## Cysteine proteinase (LOC100805702), Glycine max

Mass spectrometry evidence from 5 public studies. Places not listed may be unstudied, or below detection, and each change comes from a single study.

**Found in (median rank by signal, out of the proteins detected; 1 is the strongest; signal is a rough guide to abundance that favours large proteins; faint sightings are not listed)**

• leaf (Glycine max with Tetranychus urticae); rank 9 of 840 (1 study)
• leaf; rank 100 of 1900 (3 studies, 6 to 1000)
• root; rank 180 of 5500 (1 study)
• radicle; rank 440 of 3100 (1 study)